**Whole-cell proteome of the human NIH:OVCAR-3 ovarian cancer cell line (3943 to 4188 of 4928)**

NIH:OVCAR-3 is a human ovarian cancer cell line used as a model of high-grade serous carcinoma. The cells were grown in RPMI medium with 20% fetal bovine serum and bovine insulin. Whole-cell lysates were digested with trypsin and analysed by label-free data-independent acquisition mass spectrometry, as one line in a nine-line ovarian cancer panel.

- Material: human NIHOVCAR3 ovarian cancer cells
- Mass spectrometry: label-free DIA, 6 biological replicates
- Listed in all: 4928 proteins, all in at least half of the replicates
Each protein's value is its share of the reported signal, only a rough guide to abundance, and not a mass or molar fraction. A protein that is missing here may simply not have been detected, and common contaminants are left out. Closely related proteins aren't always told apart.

gene_name	protein_name	amount (ppm)	detected_in
PPP2R5E	Serine/threonine-protein phosphatase 2A 56 kDa regulatory subunit epsilon isoform	17	6/6
RALGAPB	Ral GTPase-activating protein subunit beta	17	6/6
RIPK2	Receptor-interacting serine/threonine-protein kinase 2	17	6/6
PYGO2	Pygopus homolog 2	17	6/6
IAH1	Isoamyl acetate-hydrolyzing esterase 1 homolog	17	5/6
SYDE1	Rho GTPase-activating protein SYDE1	17	3/6
IFT22	Intraflagellar transport protein 22 homolog	17	6/6
PISD	Phosphatidylserine decarboxylase proenzyme, mitochondrial	17	6/6
LRRC20	Leucine-rich repeat-containing protein 20	17	4/6
KGD4	Alpha-ketoglutarate dehydrogenase component 4	17	6/6
STK4/STK3	Serine/threonine-protein kinase 4	16	6/6
BOD1L1	Biorientation of chromosomes in cell division protein 1-like 1	16	6/6
SLU7	Pre-mRNA-splicing factor SLU7	16	6/6
NFKBIB	NF-kappa-B inhibitor beta	16	6/6
PLCD3	1-phosphatidylinositol 4,5-bisphosphate phosphodiesterase delta-3	16	6/6
TCEAL4	Transcription elongation factor A protein-like 4	16	3/6
TMEM41A	Transmembrane protein 41A	16	6/6
MTG1	Mitochondrial ribosome-associated GTPase 1	16	6/6
MEN1	Menin	16	6/6
DTWD2	tRNA-uridine aminocarboxypropyltransferase 2	16	6/6
TARBP1	tRNA (guanosine(18)-2'-O)-methyltransferase TARBP1	16	5/6
CETN2	Centrin-2	16	6/6
NCBP3	Nuclear cap-binding protein subunit 3	16	6/6
SRSF5	Serine/arginine-rich splicing factor 5	16	6/6
ABHD16A	Phosphatidylserine lipase ABHD16A	16	6/6
THNSL1	Threonine synthase-like 1	16	6/6
QRSL1	Glutamyl-tRNA(Gln) amidotransferase subunit A, mitochondrial	16	5/6
CTSL	Procathepsin L	16	6/6
RRP7A	Ribosomal RNA-processing protein 7 homolog A	16	6/6
RBFOX2	RNA binding protein fox-1 homolog 2	16	6/6
KIF22	Kinesin-like protein KIF22	16	6/6
SFXN4	Sideroflexin-4	16	6/6
AURKA	Aurora kinase A	16	3/6
GALM	Galactose mutarotase	16	5/6
ZFYVE16	Zinc finger FYVE domain-containing protein 16	16	6/6
TOE1	Target of EGR1 protein 1	16	6/6
GINS3	DNA replication complex GINS protein PSF3	16	5/6
PPP1R14A	Protein phosphatase 1 regulatory subunit 14A	16	6/6
SARDH	Sarcosine dehydrogenase, mitochondrial	16	6/6
OAS3	2'-5'-oligoadenylate synthase 3	16	6/6
RICTOR	Rapamycin-insensitive companion of mTOR	16	5/6
XPO4	Exportin-4	16	5/6
DHX37	Probable ATP-dependent RNA helicase DHX37	16	5/6
MFAP1	Microfibrillar-associated protein 1	16	6/6
EML3	Echinoderm microtubule-associated protein-like 3	16	6/6
ARFGEF2	Brefeldin A-inhibited guanine nucleotide-exchange protein 2	16	6/6
NGDN	Neuroguidin	16	6/6
AGPAT5	1-acyl-sn-glycerol-3-phosphate acyltransferase epsilon	16	6/6
NUDT4	Diphosphoinositol polyphosphate phosphohydrolase 2	16	6/6
UBAC2	Ubiquitin-associated domain-containing protein 2	16	6/6
CHD1	Chromodomain-helicase-DNA-binding protein 1	16	6/6
NCOA2	Nuclear receptor coactivator 2	16	6/6
NXT2	NTF2-related export protein 2	16	6/6
ATP6AP2	Renin receptor	16	6/6
TDRKH	Tudor and KH domain-containing protein	16	4/6
FHOD1	FH1/FH2 domain-containing protein 1	16	6/6
LRATD2	Protein LRATD2	16	6/6
SYK	Tyrosine-protein kinase SYK	16	6/6
PTTG1/PTTG2	Securin	16	6/6
VTI1B	Vesicle transport through interaction with t-SNAREs homolog 1B	16	5/6
KLC2	Kinesin light chain 2	16	6/6
MAP7D3	MAP7 domain-containing protein 3	16	6/6
STXBP1	Syntaxin-binding protein 1	16	6/6
WDR41	WD repeat-containing protein 41	16	6/6
HIP1	Huntingtin-interacting protein 1	16	6/6
OTOA	Otoancorin	16	4/6
USP36	Ubiquitin carboxyl-terminal hydrolase 36	16	6/6
GTF2H4	General transcription factor IIH subunit 4	16	6/6
DPYD	Dihydropyrimidine dehydrogenase [NADP(+)]	15	4/6
TPRN	Taperin	15	6/6
RABL2A/RABL2B	Rab-like protein 2A	15	4/6
SMAP	Small acidic protein	15	6/6
PTDSS2	Phosphatidylserine synthase 2	15	6/6
HUS1	Checkpoint protein HUS1	15	6/6
NOTCH2	Neurogenic locus notch homolog protein 2	15	5/6
ASL	Argininosuccinate lyase	15	6/6
EARS2	Nondiscriminating glutamyl-tRNA synthetase EARS2, mitochondrial	15	4/6
ISOC2	Isochorismatase domain-containing protein 2	15	5/6
INTS10	Integrator complex subunit 10	15	5/6
LCN2	Neutrophil gelatinase-associated lipocalin	15	3/6
HTT	Huntingtin	15	6/6
MAP7D1	MAP7 domain-containing protein 1	15	6/6
GOLT1B	Vesicle transport protein GOT1B	15	6/6
TANC1	Protein TANC1	15	4/6
ZMYM3	Zinc finger MYM-type protein 3	15	6/6
IKBKB	Inhibitor of nuclear factor kappa-B kinase subunit beta	15	6/6
MPG	DNA-3-methyladenine glycosylase	15	4/6
KIFC1	Kinesin-like protein KIFC1	15	6/6
H6PD	GDH/6PGL endoplasmic bifunctional protein	15	6/6
PLK1	Serine/threonine-protein kinase PLK1	15	6/6
RBM33	RNA-binding protein 33	15	6/6
SPC25	Kinetochore protein Spc25	15	6/6
KLHL13	Kelch-like protein 13	15	6/6
SPATS2	Spermatogenesis-associated serine-rich protein 2	15	6/6
TOX4	TOX high mobility group box family member 4	15	6/6
STAT2	Signal transducer and activator of transcription 2	15	6/6
CARMIL1	F-actin-uncapping protein LRRC16A	15	5/6
PPAN	Suppressor of SWI4 1 homolog	15	6/6
GLIPR2	Golgi-associated plant pathogenesis-related protein 1	15	6/6
CHTOP	Chromatin target of PRMT1 protein	15	6/6
MIDEAS	Mitotic deacetylase-associated SANT domain protein	15	6/6
SERPINF1	Pigment epithelium-derived factor	15	6/6
NOC4L	Nucleolar complex protein 4 homolog	15	6/6
CDC16	Cell division cycle protein 16 homolog	15	6/6
BRD2	Bromodomain-containing protein 2	15	6/6
WIZ	Protein Wiz	15	6/6
STX8	Syntaxin-8	15	4/6
CCDC102A	Coiled-coil domain-containing protein 102A	15	6/6
CDK11A	Cyclin-dependent kinase 11A	15	6/6
MICAL3	[F-actin]-monooxygenase MICAL3	15	6/6
ATAD2	ATPase family AAA domain-containing protein 2	15	6/6
QSOX2	Sulfhydryl oxidase 2	15	6/6
SCYL2	SCY1-like protein 2	15	6/6
TAF2	Transcription initiation factor TFIID subunit 2	15	6/6
PRKCA	Protein kinase C alpha type	15	6/6
MPDU1	Mannose-P-dolichol utilization defect 1 protein	15	6/6
MLST8	Target of rapamycin complex subunit LST8	15	6/6
L1RE1	LINE-1 retrotransposable element ORF1 protein	15	6/6
SCAF11	Protein SCAF11	15	6/6
LYPLA2	Acyl-protein thioesterase 2	15	6/6
ARMC6	Armadillo repeat-containing protein 6	15	6/6
FARP1	FERM, ARHGEF and pleckstrin domain-containing protein 1	15	5/6
SPAG7	Sperm-associated antigen 7	15	6/6
SPECC1	Cytospin-B	15	6/6
MED27	Mediator of RNA polymerase II transcription subunit 27	15	6/6
CALCOCO1	Calcium-binding and coiled-coil domain-containing protein 1	15	6/6
STAG1	Cohesin subunit SA-1	15	6/6
CCZ1B/CCZ1	Vacuolar fusion protein CCZ1 homolog B	15	6/6
RAB22A	Ras-related protein Rab-22A	15	4/6
CNNM3	Metal transporter CNNM3	15	5/6
ZMYM4	Zinc finger MYM-type protein 4	14	6/6
RAB29	Ras-related protein Rab-7L1	14	5/6
GPR89A/GPR89B	Golgi pH regulator A	14	4/6
SSNA1	Microtubule nucleation factor SSNA1	14	6/6
DNAJC5	DnaJ homolog subfamily C member 5	14	6/6
SEPTIN6	Septin-6	14	6/6
MEX3A	RNA-binding protein MEX3A	14	6/6
KIFAP3	Kinesin-associated protein 3	14	6/6
FXR2	RNA-binding protein FXR2	14	6/6
TTC17	Tetratricopeptide repeat protein 17	14	6/6
RBM42	RNA-binding protein 42	14	6/6
MYO5C/MYO5B/MYO5A	Unconventional myosin-Vc	14	6/6
CIB1	Calcium and integrin-binding protein 1	14	6/6
MRPS18C	Small ribosomal subunit protein bS18m	14	5/6
GTPBP10	GTP-binding protein 10	14	6/6
RAP1A	Ras-related protein Rap-1A	14	6/6
DPH2	2-(3-amino-3-carboxypropyl)histidine synthase subunit 2	14	6/6
MIOS	GATOR2 complex protein MIOS	14	6/6
SLC5A3	Sodium/myo-inositol cotransporter	14	6/6
EIF2AK4	eIF-2-alpha kinase GCN2	14	6/6
MAP1A	Microtubule-associated protein 1A	14	5/6
NBAS	NBAS subunit of NRZ tethering complex	14	6/6
COMMD1	COMM domain-containing protein 1	14	6/6
SH2D4A	SH2 domain-containing protein 4A	14	6/6
FHL1	Four and a half LIM domains protein 1	14	6/6
METAP2	Methionine aminopeptidase 2	14	6/6
CD276	CD276 antigen	14	5/6
PLOD2	Procollagen-lysine,2-oxoglutarate 5-dioxygenase 2	14	6/6
PMS2	Mismatch repair endonuclease PMS2	14	6/6
GSDME	Gasdermin-E	14	6/6
MED15	Mediator of RNA polymerase II transcription subunit 15	14	6/6
PARG	Poly(ADP-ribose) glycohydrolase	14	6/6
CPNE8	Copine-8	14	3/6
COMTD1	Catechol O-methyltransferase domain-containing protein 1	14	6/6
WDR55	WD repeat-containing protein 55	14	5/6
NDUFA7	NADH dehydrogenase [ubiquinone] 1 alpha subcomplex subunit 7	14	6/6
KIAA2013	Uncharacterized protein KIAA2013	14	6/6
RBMXL1	RNA binding motif protein, X-linked-like-1	14	6/6
GRIPAP1	GRIP1-associated protein 1	14	5/6
PHF23	PHD finger protein 23	14	5/6
MPP7	MAGUK p55 subfamily member 7	14	6/6
GPT2	Alanine aminotransferase 2	14	6/6
PSG8	Pregnancy-specific beta-1-glycoprotein 8	14	5/6
LRRC8D	Volume-regulated anion channel subunit LRRC8D	14	5/6
MAP3K9	Mitogen-activated protein kinase kinase kinase 9	14	5/6
SETD1A	Histone-lysine N-methyltransferase SETD1A	14	6/6
UVRAG	UV radiation resistance-associated gene protein	14	3/6
BAD	Bcl2-associated agonist of cell death	14	6/6
HPS6	BLOC-2 complex member HPS6	14	6/6
P3H1	Prolyl 3-hydroxylase 1	14	6/6
PPP1R13L	RelA-associated inhibitor	14	5/6
SLC39A14	Metal cation symporter ZIP14	14	6/6
ANAPC10	Anaphase-promoting complex subunit 10	14	5/6
MAD1L1	Mitotic spindle assembly checkpoint protein MAD1	14	6/6
CDCA5	Sororin	14	6/6
VIPAS39	Spermatogenesis-defective protein 39 homolog	14	6/6
SNX18	Sorting nexin-18	14	6/6
TMBIM1	Protein lifeguard 3	14	3/6
ARL6IP6	ADP-ribosylation factor-like protein 6-interacting protein 6	14	6/6
RFK	Riboflavin kinase	14	3/6
Mgu	Uroporphyrinogen-III synthase	14	6/6
CCDC186	Coiled-coil domain-containing protein 186	14	4/6
LRRC41	Leucine-rich repeat-containing protein 41	14	5/6
STK38L	Serine/threonine-protein kinase 38-like	14	6/6
MPHOSPH10	U3 small nucleolar ribonucleoprotein protein MPP10	14	6/6
SIRT5	NAD-dependent protein deacylase sirtuin-5, mitochondrial	13	6/6
RBM5	RNA-binding protein 5	13	6/6
EHD3	EH domain-containing protein 3	13	6/6
KIDINS220	Kinase D-interacting substrate of 220 kDa	13	6/6
NEDD4L	E3 ubiquitin-protein ligase NEDD4-like	13	6/6
MTHFS	5-formyltetrahydrofolate cyclo-ligase	13	6/6
TMED5	Transmembrane emp24 domain-containing protein 5	13	6/6
MKRN2	E3 ubiquitin-protein ligase makorin-2	13	5/6
MSMO1	Methylsterol monooxygenase 1	13	6/6
UHRF1	E3 ubiquitin-protein ligase UHRF1	13	6/6
C8orf33	UPF0488 protein C8orf33	13	6/6
ANKS1A	Ankyrin repeat and SAM domain-containing protein 1A	13	3/6
ARHGAP12	Rho GTPase-activating protein 12	13	3/6
TBC1D22A	TBC1 domain family member 22A	13	6/6
EMC8	ER membrane protein complex subunit 8	13	3/6
BASP1	Brain acid soluble protein 1	13	6/6
EDC3	Enhancer of mRNA-decapping protein 3	13	5/6
ENDOD1	Endonuclease domain-containing 1 protein	13	6/6
TFIP11	Tuftelin-interacting protein 11	13	6/6
OSBPL8	Oxysterol-binding protein-related protein 8	13	5/6
TTC27	Tetratricopeptide repeat protein 27	13	5/6
FAM120C	Constitutive coactivator of PPAR-gamma-like protein 2	13	5/6
GUK1	Guanylate kinase	13	4/6
EIF1AD	Probable RNA-binding protein EIF1AD	13	6/6
TUT4	Terminal uridylyltransferase 4	13	5/6
VPS53	Vacuolar protein sorting-associated protein 53 homolog	13	5/6
PLCB4	1-phosphatidylinositol 4,5-bisphosphate phosphodiesterase beta-4	13	6/6
SCFD2	Sec1 family domain-containing protein 2	13	6/6
RFC1	Replication factor C subunit 1	13	6/6
PRSS23	Serine protease 23	13	6/6
HMGN5	High mobility group nucleosome-binding domain-containing protein 5	13	5/6
PPWD1	Peptidylprolyl isomerase domain and WD repeat-containing protein 1	13	6/6
FIBP	Acidic fibroblast growth factor intracellular-binding protein	13	6/6
IRS2	Insulin receptor substrate 2	13	6/6
S100A14	Protein S100-A14	13	5/6
ALKBH2	DNA oxidative demethylase ALKBH2	13	6/6
TGFB2	Transforming growth factor beta-2 proprotein	13	6/6
TLN2	Talin-2	13	6/6
PRC1	Protein regulator of cytokinesis 1	13	4/6
ZNF512B	Zinc finger protein 512B	13	6/6
ORC3	Origin recognition complex subunit 3	13	6/6
PALM2AKAP2	PALM2-AKAP2 fusion protein	13	6/6
RTF2	Replication termination factor 2	13	6/6
ORC4	Origin recognition complex subunit 4	13	6/6
CHUK	Inhibitor of nuclear factor kappa-B kinase subunit alpha	13	5/6
RPS6KA4	Ribosomal protein S6 kinase alpha-4	13	6/6
PBX1	Pre-B-cell leukemia transcription factor 1	13	6/6
GRK2	Beta-adrenergic receptor kinase 1	13	6/6
ACAD11	Acyl-CoA dehydrogenase family member 11	13	5/6
PRP4K	Serine/threonine-protein kinase PRP4 homolog	13	6/6
CARNMT1	Carnosine N-methyltransferase	13	4/6